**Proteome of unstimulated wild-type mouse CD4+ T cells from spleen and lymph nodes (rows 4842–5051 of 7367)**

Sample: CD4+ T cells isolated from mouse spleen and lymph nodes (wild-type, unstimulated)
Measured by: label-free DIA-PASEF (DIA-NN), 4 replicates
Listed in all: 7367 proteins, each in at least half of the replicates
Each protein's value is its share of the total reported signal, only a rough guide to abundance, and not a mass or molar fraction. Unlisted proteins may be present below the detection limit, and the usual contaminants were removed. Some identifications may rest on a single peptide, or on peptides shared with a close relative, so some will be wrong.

4842. Znf511 [Q6P0X2]  25 ppm
4843. Acbd5 [Q5XG73]  25 ppm
4844. Spg11 [Q3UHA3]  25 ppm, seen in 3 of 4
4845. Coro2a [Q8C0P5]  25 ppm
4846. Phc3 [Q8CHP6]  25 ppm
4847. Slamf1 [Q9QUM4]  25 ppm
4848. Ncoa6 [A2AQN0]  25 ppm
4849. Tasor2 [Q5DTT3]  25 ppm
4850. Lama2 [Q60675]  25 ppm
4851. Mrpl55 [Q9CZ83]  25 ppm
4852. Pdcd7 [Q9WTY1]  25 ppm
4853. Nsd1 [O88491]  25 ppm
4854. Tor1a [Q9ER39]  25 ppm
4855. Tyw5 [A2RSX7]  25 ppm, seen in 3 of 4
4856. Traf3 [Q60803]  25 ppm
4857. Vps35l [Q8BWQ6]  25 ppm
4858. Bahd1 [Q497V6]  25 ppm
4859. Gpatch1 [Q9DBM1]  25 ppm
4860. Ttc5 [Q99LG4]  25 ppm
4861. Parp4 [E9PYK3]  25 ppm
4862. Ift140 [E9PY46]  25 ppm
4863. Ddx20 [Q9JJY4]  25 ppm
4864. Tbx21 [Q9JKD8]  25 ppm
4865. Ttc39b [Q8BYY4]  25 ppm
4866. Mak16 [Q8BGS0]  25 ppm
4867. Dcaf11 [Q91VU6]  25 ppm
4868. Znf574 [Q8BY46]  25 ppm
4869. Selp [Q01102]  25 ppm
4870. Snx15 [Q91WE1]  25 ppm
4871. Dapp1 [Q9QXT1]  25 ppm
4872. Scfd2 [Q8BTY8]  25 ppm
4873. Phax [Q9JJT9]  25 ppm
4874. Mpg [Q04841]  25 ppm
4875. Spast [Q9QYY8]  24 ppm
4876. Ccdc50 [Q810U5]  24 ppm
4877. Micos10 [Q7TNS2]  24 ppm
4878. Ccdc97 [Q9DBT3]  24 ppm
4879. Col14a1 [Q80X19]  24 ppm
4880. Med15 [Q924H2]  24 ppm
4881. Supt7l [Q9CZV5]  24 ppm
4882. Kansl1 [Q80TG1]  24 ppm
4883. Ckmt2 [Q6P8J7]  24 ppm
4884. Dicer1 [Q8R418]  24 ppm
4885. Synm [Q70IV5]  24 ppm
4886. Cnnm3 [Q32NY4]  24 ppm
4887. Cyp1b1 [Q64429]  24 ppm, seen in 3 of 4
4888. Haus6 [Q6NV99]  24 ppm
4889. Med30 [Q9CQI9]  24 ppm
4890. Cttn [Q60598]  24 ppm
4891. Atxn2 [O70305]  24 ppm
4892. Stx17 [Q9D0I4]  24 ppm
4893. Acsl1 [P41216]  24 ppm
4894. Dis3l [Q8C0S1]  24 ppm
4895. Adam17 [Q9Z0F8]  24 ppm
4896. Siglec1 [Q62230]  24 ppm
4897. Hps1 [O08983]  24 ppm
4898. Junb [P09450]  24 ppm
4899. Slc25a32 [Q8BMG8]  24 ppm
4900. Hspbp1 [Q99P31]  24 ppm
4901. Rnf170 [Q8CBG9]  24 ppm
4902. Atxn7l1 [B2RW07]  24 ppm
4903. Foxp4 [Q9DBY0]  24 ppm
4904. Ubap1 [Q8BH48]  24 ppm
4905. Knop1 [Q9Z2Q2]  24 ppm
4906. Mppe1 [Q80XL7]  24 ppm
4907. Mff [Q6PCP5]  24 ppm
4908. Hspa13 [Q8BM72]  24 ppm
4909. Pak3 [Q61036]  24 ppm, seen in 3 of 4
4910. Brms1l [Q3U1T3]  24 ppm
4911. Atp2c1 [Q80XR2]  24 ppm
4912. Asph [Q8BSY0]  24 ppm
4913. Tmco6 [Q8BQX5]  24 ppm
4914. Tns1 [E9Q0S6]  24 ppm
4915. Phf20l1 [Q8CCJ9]  24 ppm
4916. Bicra [F8VPZ9]  24 ppm
4917. Clasp1 [Q80TV8]  24 ppm
4918. Tinf2 [Q9QXG9]  24 ppm
4919. Dhx58 [Q99J87]  24 ppm
4920. Shfl [Q8CAK3]  24 ppm
4921. Timmdc1 [Q8BUY5]  24 ppm
4922. Cd55 [Q61475]  24 ppm
4923. Sts [P50427]  24 ppm
4924. Alg1 [Q921Q3]  24 ppm
4925. Lias [Q99M04]  24 ppm
4926. Slc35b3 [Q922Q5]  24 ppm
4927. Ascc2 [Q91WR3]  24 ppm
4928. Kansl3 [A2RSY1]  24 ppm
4929. Rfk [Q8CFV9]  24 ppm
4930. Camk1d [Q8BW96]  24 ppm
4931. Gramd1a [Q8VEF1]  24 ppm
4932. Dag1 [Q62165]  24 ppm
4933. Polr3k [Q9CQZ7]  24 ppm, seen in 3 of 4
4934. Csnk1e [Q9JMK2]  24 ppm
4935. Itpk1 [Q8BYN3]  24 ppm
4936. Slc15a4 [Q91W98]  24 ppm
4937. Casq1 [O09165]  24 ppm
4938. Srf [Q9JM73]  24 ppm, seen in 3 of 4
4939. Rad54l2 [Q99NG0]  24 ppm
4940. Ezh1 [P70351]  24 ppm
4941. Agrn [A2ASQ1]  24 ppm
4942. Ankrd52 [Q8BTI7]  24 ppm, seen in 3 of 4
4943. Fam210a [Q8BGY7]  24 ppm
4944. Tst [P52196]  24 ppm
4945. Hlcs [Q920N2]  24 ppm
4946. Bpnt2 [Q80V26]  24 ppm
4947. Zc3h7b [F8VPP8]  24 ppm
4948. Asns [Q61024]  24 ppm
4949. Ncdn [Q9Z0E0]  24 ppm
4950. Slc2a3 [P32037]  24 ppm
4951. Ecd [Q9CS74]  24 ppm
4952. Nktr [P30415]  24 ppm
4953. Phactr4 [Q501J7]  24 ppm
4954. Srpk2 [O54781]  23 ppm
4955. Gcdh [Q60759]  23 ppm
4956. Ddx55 [Q6ZPL9]  23 ppm
4957. Atg16l1 [Q8C0J2]  23 ppm
4958. Basp1 [Q91XV3]  23 ppm
4959. Rasa2 [P58069]  23 ppm
4960. Ctu2 [Q3U308]  23 ppm
4961. Mga [A2AWL7]  23 ppm
4962. Tada2b [D3YW26]  23 ppm
4963. Orc4 [O88708]  23 ppm
4964. Rrm2 [P11157]  23 ppm
4965. Arid3b [Q9Z1N7]  23 ppm
4966. Smg8 [Q8VE18]  23 ppm
4967. Spart [Q8R1X6]  23 ppm
4968. Ess2 [O70279]  23 ppm
4969. Nopchap1 [Q9CX66]  23 ppm
4970. Oxr1 [Q4KMM3]  23 ppm
4971. Flad1 [Q8R123]  23 ppm
4972. Rxrb [P28704]  23 ppm
4973. Nip7 [Q9CXK8]  23 ppm
4974. Gcfc2 [Q8BKT3]  23 ppm
4975. Igha [A0A0A6YXW6]  23 ppm
4976. Yif1a [Q91XB7]  23 ppm
4977. Snrnp27 [Q8K194]  23 ppm
4978. Kctd10 [Q922M3]  23 ppm
4979. Mrps33 [Q9D2R8]  23 ppm
4980. Actr6 [Q9D864]  23 ppm
4981. Setdb2 [Q8C267]  23 ppm
4982. Tyms [P07607]  23 ppm
4983. Tank [P70347]  23 ppm
4984. Zcchc7 [B1AX39]  23 ppm
4985. C1galt1 [Q9JJ06]  23 ppm
4986. Ctdsp1 [P58466]  23 ppm
4987. Usp34 [Q6ZQ93]  23 ppm
4988. Prxl2b [Q9DB60]  23 ppm
4989. Shoc2 [O88520]  23 ppm
4990. Sh3bp2 [Q06649]  23 ppm
4991. Cyp2d22 [Q9JKY7]  23 ppm
4992. Bsdc1 [Q80Y55]  23 ppm
4993. Dym [Q8CHY3]  23 ppm
4994. Cacna2d1 [O08532]  23 ppm
4995. Rflnb [Q5SVD0]  23 ppm
4996. Vps41 [Q5KU39]  23 ppm
4997. Snx9 [Q91VH2]  23 ppm
4998. Arb2a [Q3TNH5]  23 ppm
4999. Pcm1 [Q9R0L6]  23 ppm
5000. Nr2f2/Nr2f1 [P43135]  23 ppm, seen in 3 of 4
5001. Ifih1 [Q8R5F7]  23 ppm
5002. Bbx [Q8VBW5]  23 ppm
5003. Smpd2 [O70572]  23 ppm
5004. Acp5 [Q05117]  23 ppm
5005. Tab1 [Q8CF89]  23 ppm
5006. Sumf1 [Q8R0F3]  23 ppm
5007. Bach2 [P97303]  23 ppm
5008. Psap [Q61207]  23 ppm
5009. Gk [Q64516]  23 ppm
5010. Hycc1 [Q6P9N1]  23 ppm
5011. Itm2b [O89051]  23 ppm
5012. Synpo2 [Q91YE8]  23 ppm
5013. Ubl3 [Q9Z2M6]  23 ppm
5014. Terf1 [P70371]  23 ppm
5015. Cd1d1 [P11609]  23 ppm
5016. Trav12-1 [A0A075B648]  23 ppm
5017. S100a9 [P31725]  23 ppm
5018. F8a1 [Q00558]  23 ppm
5019. Commd6 [Q3V4B5]  23 ppm, seen in 3 of 4
5020. Ddx28 [Q9CWT6]  23 ppm
5021. Polr3b [P59470]  23 ppm
5022. Gphn [Q8BUV3]  23 ppm
5023. Map1lc3b [Q9CQV6]  23 ppm
5024. Ankrd46 [Q8BTZ5]  23 ppm
5025. Gpr183 [Q3U6B2]  23 ppm
5026. Rrp1 [P56183]  23 ppm
5027. Bcl2l1 [Q64373]  23 ppm
5028. Ogfr [Q99PG2]  23 ppm
5029. Pias2 [Q8C5D8]  23 ppm
5030. Mink1 [Q9JM52]  23 ppm
5031. Mettl15 [Q9DCL4]  23 ppm
5032. Spg21 [Q9CQC8]  23 ppm
5033. Tada3 [Q8R0L9]  23 ppm
5034. Washc3 [Q9CR27]  23 ppm
5035. Dnaja4 [Q9JMC3]  23 ppm
5036. Slc4a1 [P04919]  23 ppm
5037. Irgq [Q8VIM9]  23 ppm
5038. Usb1 [Q91W78]  23 ppm
5039. Kif3b [Q61771]  23 ppm
5040. Ccnl2 [Q9JJA7]  23 ppm
5041. Chp1 [P61022]  22 ppm
5042. Pdzd8 [B9EJ80]  22 ppm
5043. Map3k5 [O35099]  22 ppm
5044. Akap9 [Q70FJ1]  22 ppm
5045. Prim2 [P33610]  22 ppm
5046. Tubgcp6 [G5E8P0]  22 ppm
5047. Afg3l1 [Q920A7]  22 ppm
5048. Mgst3 [Q9CPU4]  22 ppm
5049. Ralb [Q9JIW9]  22 ppm
5050. Fadd [Q61160]  22 ppm
5051. Mkln1 [O89050]  22 ppm